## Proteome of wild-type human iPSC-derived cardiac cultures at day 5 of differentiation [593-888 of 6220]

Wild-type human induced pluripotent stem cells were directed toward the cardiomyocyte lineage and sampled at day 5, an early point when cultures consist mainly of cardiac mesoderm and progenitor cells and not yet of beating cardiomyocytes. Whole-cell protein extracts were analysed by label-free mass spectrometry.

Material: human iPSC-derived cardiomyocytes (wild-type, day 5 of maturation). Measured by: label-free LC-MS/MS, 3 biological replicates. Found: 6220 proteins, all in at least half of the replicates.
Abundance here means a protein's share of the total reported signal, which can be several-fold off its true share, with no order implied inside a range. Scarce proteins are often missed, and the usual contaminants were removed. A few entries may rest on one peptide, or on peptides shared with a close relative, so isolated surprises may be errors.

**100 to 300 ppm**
A0A087WZV9 (D-aminoacyl-tRNA deacylase); ABCE1 (ATP-binding cassette sub-family E member 1); ABCF1 (ATP-binding cassette sub-family F member 1); ACADSB (Short/branched chain specific acyl-CoA dehydrogenase, mitochondrial); ACO1 (Cytoplasmic aconitate hydratase); ACO2 (Aconitate hydratase, mitochondrial); ACTR1A (Alpha-centractin); ACTR3 (Actin-related protein 3); ACYP1 (Acylphosphatase); ADSS2 (Adenylosuccinate synthetase isozyme 2); AIMP2 (Aminoacyl tRNA synthase complex-interacting multifunctional protein 2); AK2 (Adenylate kinase 2, mitochondrial); AKR1A1 (Aldo-keto reductase family 1 member A1); ALDH18A1 (Delta-1-pyrroline-5-carboxylate synthase); ALDH6A1 (Methylmalonate-semialdehyde/malonate-semialdehyde dehydrogenase [acylating], mitochondrial); ANXA1 (Annexin A1); AP1B1 (AP-1 complex subunit beta-1); ARF3 (ADP-ribosylation factor 3); ARF5 (ADP-ribosylation factor 5); ARL8B (ADP-ribosylation factor-like protein 8B); ASMTL (Probable bifunctional dTTP/UTP pyrophosphatase/methyltransferase protein); ASS1 (Argininosuccinate synthase); ATP5PD (ATP synthase peripheral stalk subunit d, mitochondrial); ATP5PF (ATP synthase peripheral stalk subunit F6, mitochondrial); ATP5PO (ATP synthase peripheral stalk subunit OSCP, mitochondrial); ATP6V1A (V-type proton ATPase catalytic subunit A); BACE1 (Beta-secretase 1); BCCIP (BRCA2 and CDKN1A-interacting protein).
BRIX1 (Ribosome biogenesis protein BRX1 homolog); BUB3 (Mitotic checkpoint protein BUB3); CAMK2D (Calcium/calmodulin-dependent protein kinase type II subunit delta); CAPN2 (Calpain-2 catalytic subunit); CAPNS1 (Calpain small subunit 1); CAPZA1 (F-actin-capping protein subunit alpha-1); CAPZB (F-actin-capping protein subunit beta); CBSL (Cystathionine beta-synthase-like protein); CBX1 (Chromobox protein homolog 1); CBX3 (Chromobox protein homolog 3); CCAR2 (Cell cycle and apoptosis regulator protein 2); CCDC47 (PAT complex subunit CCDC47); CDC5L (Cell division cycle 5-like protein); CHORDC1 (Cysteine and histidine-rich domain-containing protein 1); CIAPIN1 (Anamorsin); CKAP5 (Cytoskeleton-associated protein 5); CKS1B (Cyclin-dependent kinases regulatory subunit 1); CLIC4 (Chloride intracellular channel protein 4); CLTCL1 (Clathrin heavy chain 2); CMC2 (COX assembly mitochondrial protein); CMPK1 (UMP-CMP kinase); CNNM4 (Metal transporter CNNM4); COMMD2 (COMM domain-containing protein 2); COPG2 (Coatomer subunit gamma-2); COPS3 (COP9 signalosome complex subunit 3); CORO1C (Coronin-1C); COX4I1 (Cytochrome c oxidase subunit 4 isoform 1, mitochondrial); CRKL (Crk-like protein).
CRMP1 (Dihydropyrimidinase-related protein 1); CS (Citrate synthase, mitochondrial); CSDE1 (Cold shock domain-containing protein E1); CSNK2A2 (Casein kinase II subunit alpha'); CSTF1 (Cleavage stimulation factor subunit 1); CTNNA2 (Catenin alpha-2); CTNNB1 (Catenin beta-1); CUL4A (Cullin-4A); CWC15 (Spliceosome-associated protein CWC15 homolog); CYB5R3 (NADH-cytochrome b5 reductase 3); CYC1 (Cytochrome c1, heme protein, mitochondrial); CYCS (Cytochrome c); CZIB (CXXC motif containing zinc binding protein); DARS1 (Aspartate--tRNA ligase, cytoplasmic); DCPS (m7GpppX diphosphatase); DCTN1 (Dynactin subunit 1); DDAH2 (Putative hydrolase DDAH2); DLST (Dihydrolipoyllysine-residue succinyltransferase component of 2-oxoglutarate dehydrogenase complex, mitochondrial); DNAJB1 (DnaJ homolog subfamily B member 1); DNM1L (Dynamin-1-like protein); DNM2 (Dynamin-2); DPPA4 (Developmental pluripotency-associated protein 4); DUT (Deoxyuridine 5'-triphosphate nucleotidohydrolase); ECHS1 (Enoyl-CoA hydratase, mitochondrial); EIF1 (Eukaryotic translation initiation factor 1); EIF1AY (Eukaryotic translation initiation factor 1A, Y-chromosomal); EIF2S1 (Eukaryotic translation initiation factor 2 subunit 1); EIF3M (Eukaryotic translation initiation factor 3 subunit M).
EIF4G2 (Eukaryotic translation initiation factor 4 gamma 2); EIF5B (Eukaryotic translation initiation factor 5B); EIF6 (Eukaryotic translation initiation factor 6); ELOC (Elongin-C); ENAH (Protein enabled homolog); ENO2 (Gamma-enolase); ENO3 (Beta-enolase); ENOPH1 (Enolase-phosphatase E1); EPB41L1 (Band 4.1-like protein 1); ERP44 (Endoplasmic reticulum resident protein 44); ESYT1 (Extended synaptotagmin-1); ETF1 (Eukaryotic peptide chain release factor subunit 1); EXOSC6 (Exosome complex component MTR3); F8W031 (DUF3456 domain-containing protein); FAIM (Fas apoptotic inhibitory molecule 1); FARSB (Phenylalanine--tRNA ligase beta subunit); FKBP5 (Peptidyl-prolyl cis-trans isomerase FKBP5); FKBP8 (Peptidylprolyl isomerase); FLOT1 (Flotillin-1); FLOT2 (Flotillin-2); FXR1 (Fragile X mental retardation syndrome-related protein 1); G3BP2 (Ras GTPase-activating protein-binding protein 2); G6PD (Glucose-6-phosphate 1-dehydrogenase); GAA (Lysosomal alpha-glucosidase); GALE (UDP-glucose 4-epimerase); GALNT2 (Polypeptide N-acetylgalactosaminyltransferase 2); GAMT (Guanidinoacetate N-methyltransferase); GATD3B (Glutamine amidotransferase-like class 1 domain-containing protein 3B, mitochondrial).
GCN1 (Stalled ribosome sensor GCN1); GDI1 (Rab GDP dissociation inhibitor alpha); GET3 (ATPase GET3); GFPT1 (Glutamine--fructose-6-phosphate aminotransferase [isomerizing] 1); GLOD4 (Glyoxalase domain-containing protein 4); GNAI2 (Guanine nucleotide-binding protein G(i) subunit alpha-2); GOLGB1 (Golgin subfamily B member 1); GPD2 (Glycerol-3-phosphate dehydrogenase, mitochondrial); GSN (Actin-depolymerizing factor); GSTA2 (Glutathione S-transferase A2); GSTO1 (Glutathione S-transferase omega-1); GTPBP4 (GTP-binding protein 4); HADHB (Trifunctional enzyme subunit beta, mitochondrial); HARS1 (Histidine--tRNA ligase, cytoplasmic); HAT1 (Histone acetyltransferase type B catalytic subunit); HCFC1 (Host cell factor 1); hCG_2043426 (RNA helicase); HDGFL2 (Hepatoma-derived growth factor-related protein 2); HDHD2 (Haloacid dehalogenase-like hydrolase domain-containing protein 2); HEXB (Beta-N-acetylhexosaminidase); HMGB3 (High mobility group protein B3); HNRNPH3 (Heterogeneous nuclear ribonucleoprotein H3); HSPH1 (Heat shock protein 105 kDa); HTATSF1 (17S U2 SnRNP complex component HTATSF1); HUWE1 (E3 ubiquitin-protein ligase HUWE1); IARS1 (Isoleucine--tRNA ligase, cytoplasmic); IDH2 (Isocitrate dehydrogenase [NADP], mitochondrial); IGF2R (Cation-independent mannose-6-phosphate receptor).
INPP5A (Inositol polyphosphate-5-phosphatase A); IPO7 (Importin-7); JUP (Junction plakoglobin); KHDRBS1 (KH domain-containing, RNA-binding, signal transduction-associated protein 1); KHSRP (Far upstream element-binding protein 2); KLC1 (Kinesin light chain); KPNA4 (Importin subunit alpha-3); LAMP2 (Lysosome-associated membrane glycoprotein 2); LAMTOR3 (Ragulator complex protein LAMTOR3); LARS1 (Leucyl-tRNA synthetase); LSM7 (U6 snRNA-associated Sm-like protein LSm7); MAP1S (Microtubule-associated protein 1S); MARS1 (Methionine--tRNA ligase, cytoplasmic); MAT2A (S-adenosylmethionine synthase isoform type-2); MBD3 (Methyl-CpG binding domain protein 3, isoform CRA_b); MCM2 (DNA replication licensing factor MCM2); MDH1 (Malate dehydrogenase); MOGS (Mannosyl-oligosaccharide glucosidase); MORF4L2 (Mortality factor 4-like protein 2); MOV10 (Helicase MOV-10); MPST (3-mercaptopyruvate sulfurtransferase); MRTO4 (mRNA turnover protein 4 homolog); MSI2 (RNA-binding protein Musashi homolog 2); MTREX (Exosome RNA helicase MTR4); MYG1 (MYG1 exonuclease); MYH7 (Myosin-7); MYL12B (Myosin regulatory light chain 12B); MYO6 (Unconventional myosin-6).
NANS (N-acetylneuraminate-9-phosphate synthase); NAP1L4 (Nucleosome assembly protein 1-like 4); NARS1 (Asparagine--tRNA ligase, cytoplasmic); NAT10 (RNA cytidine acetyltransferase); NDUFA11 (NADH dehydrogenase [ubiquinone] 1 alpha subcomplex subunit 11); NDUFS1 (NADH-ubiquinone oxidoreductase 75 kDa subunit, mitochondrial); NDUFS5 (NADH dehydrogenase [ubiquinone] iron-sulfur protein 5); NLN (Neurolysin, mitochondrial); NOP58 (Nucleolar protein 58); NSDHL (Sterol-4-alpha-carboxylate 3-dehydrogenase, decarboxylating); NSUN2 (RNA cytosine C(5)-methyltransferase NSUN2); NT5C2 (Cytosolic purine 5'-nucleotidase); NUP107 (Nuclear pore complex protein Nup107); NUP62 (Nuclear pore glycoprotein p62); OGDH (Oxoglutarate dehydrogenase (succinyl-transferring)); P3H2 (Prolyl 3-hydroxylase 2); PAK2 (Serine/threonine-protein kinase PAK 2); PBDC1 (Protein PBDC1); PDCD11 (Protein RRP5 homolog); PEA15 (Astrocytic phosphoprotein PEA-15); PFN2 (Profilin); PITPNB (Phosphatidylinositol transfer protein beta isoform); PLEC (Plectin); PLOD1 (Procollagen-lysine,2-oxoglutarate 5-dioxygenase 1); PMPCA (Mitochondrial-processing peptidase subunit alpha); POLR1D (DNA-directed RNA polymerases I and III subunit RPAC2); PPP2R2A (Serine/threonine-protein phosphatase 2A 55 kDa regulatory subunit B alpha isoform); PPP5C (Serine/threonine-protein phosphatase).
PRCP (Lysosomal Pro-X carboxypeptidase); PRDX5 (Peroxiredoxin-5, mitochondrial); PRKRA (Interferon-inducible double-stranded RNA-dependent protein kinase activator A); PRPS2 (Ribose-phosphate pyrophosphokinase 2); PSAT1 (Phosphoserine aminotransferase); PSMA4 (Proteasome subunit alpha type); PSMA7 (Proteasome subunit alpha type-7); PSMB5 (Proteasome subunit beta type-5); PSMC2 (26S proteasome regulatory subunit 7); PSMD1 (26S proteasome non-ATPase regulatory subunit 1); PSMD2 (26S proteasome non-ATPase regulatory subunit 2); PSMD5 (26S proteasome non-ATPase regulatory subunit 5); PSME1 (Proteasome activator complex subunit 1); PSME3IP1 (PSME3-interacting protein); PTK7 (Inactive tyrosine-protein kinase 7); PUF60 (60 kDa poly(U)-binding-splicing factor); PWP1 (Periodic tryptophan protein 1 homolog); PYGB (Glycogen phosphorylase, brain form); QKI (KH domain-containing RNA-binding protein QKI); RAB11B (Ras-related protein Rab-11B); RAB1B (Ras-related protein Rab-1B); RAB7A (Ras-related protein Rab-7a); RABGEF1 (Rab5 GDP/GTP exchange factor); RAE1 (Rae1 protein homolog); RALY (RNA-binding protein Raly); RANBP2 (E3 SUMO-protein ligase RanBP2); RBM39 (RNA-binding protein 39); RBM4 (RNA-binding protein 4).
RBM8A (RNA-binding protein 8A); RBMX (RNA-binding motif protein, X chromosome); RBPJ (Recombining-binding protein suppressor of hairless); RBPMS (HCG2043421, isoform CRA_c); RDX (Radixin); RHOA (Transforming protein RhoA); RNASEH2C (Ribonuclease H2 subunit C); RO60 (RNA-binding protein RO60); RPL18A (60S ribosomal protein L18a); RPL27A (60S ribosomal protein L27a); RPS23 (Small ribosomal subunit protein uS12); RSL1D1 (Ribosomal L1 domain-containing protein 1); RSU1 (Ras suppressor protein 1); SAP18 (Histone deacetylase complex subunit SAP18); SAR1A (Small COPII coat GTPase SAR1A); SCN8A (Sodium channel protein); SCRIB (Protein scribble homolog); SCRN1 (Secernin-1); SEC22B (Vesicle-trafficking protein SEC22b); SEC61G (Protein transport protein Sec61 subunit gamma); SEPTIN10 (Septin-10); SEPTIN11 (Septin); SF3A2 (Splicing factor 3A subunit 2); SF3B2 (Splicing factor 3B subunit 2); SF3B4 (Splicing factor 3B subunit 4); SH3BGRL3 (SH3 domain-binding glutamic acid-rich-like protein 3); SHMT2 (Serine hydroxymethyltransferase, mitochondrial); SKP1 (S-phase kinase-associated protein 1).
SLC25A13 (Electrogenic aspartate/glutamate antiporter SLC25A13, mitochondrial); SMARCD1 (SWI/SNF-related matrix-associated actin-dependent regulator of chromatin subfamily D member 1); SMC1A (Structural maintenance of chromosomes protein 1A); SNRPD1 (Small nuclear ribonucleoprotein Sm D1); SPCS2 (Microsomal signal peptidase 25 kDa subunit); SPTLC1 (Serine palmitoyltransferase 1); SRP14 (Signal recognition particle 14 kDa protein); SSBP1 (Single-stranded DNA-binding protein, mitochondrial); STOML2 (Stomatin-like protein 2, mitochondrial); STRAP (Serine-threonine kinase receptor-associated protein); TARDBP (TAR DNA-binding protein 43); TBCB (Tubulin-folding cofactor B); TECR (Very-long-chain enoyl-CoA reductase); TGM2 (Protein-glutamine gamma-glutamyltransferase 2); THRAP3 (Thyroid hormone receptor-associated protein 3); TIA1 (Nucleolysin TIA-1 isoform p40); TJP1 (Tight junction protein 1 (Zona occludens 1), isoform CRA_a); TMED9 (Transmembrane emp24 domain-containing protein 9); TMEM43 (Transmembrane protein 43); TNPO1 (Transportin-1); TPP2 (Tripeptidyl-peptidase 2); TRA2B (Transformer-2 protein homolog beta); TRIM71 (E3 ubiquitin-protein ligase TRIM71); TSN (Translin); TTLL12 (Tubulin--tyrosine ligase-like protein 12); TUBB3 (Tubulin beta-3 chain); TUFM (Elongation factor Tu, mitochondrial); TWF2 (Twinfilin-2).
TXN2 (Thioredoxin, mitochondrial); TXNDC17 (Thioredoxin domain-containing protein 17); UBA3 (NEDD8-activating enzyme E1 catalytic subunit); UBE2C (Ubiquitin-conjugating enzyme E2 C); UBE2I (SUMO-conjugating enzyme UBC9); UPF1 (Regulator of nonsense transcripts 1); UQCRC1 (Cytochrome b-c1 complex subunit 1, mitochondrial); USP10 (Ubiquitin carboxyl-terminal hydrolase 10); VAPA (Vesicle-associated membrane protein-associated protein A); VARS1 (Valine--tRNA ligase); VBP1 (Prefoldin subunit 3); VRK1 (Serine/threonine-protein kinase VRK1); WARS1 (Tryptophan--tRNA ligase, cytoplasmic); WDR5 (WD repeat-containing protein 5); XRN2 (5'-3' exoribonuclease 2); YKT6 (Synaptobrevin homolog YKT6).